== PDZ domain-containing protein (A0A5G2QPX6), Sus scrofa ==

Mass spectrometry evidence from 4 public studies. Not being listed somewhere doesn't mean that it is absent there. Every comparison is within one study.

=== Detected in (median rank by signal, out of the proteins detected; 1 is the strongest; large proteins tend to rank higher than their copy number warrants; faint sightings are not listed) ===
* lung  #690 of 6100 (1 study)
* skeletal muscle  #490 of 780 (1 study)
* IPEC-J2 cells  #800 of 2000 (1 study)
* IPEC-J2 cells (Sus scrofa with Salmonella enterica)  #940 of 2100 (1 study)
* anterior pituitary cells  #3100 of 6400 (1 study)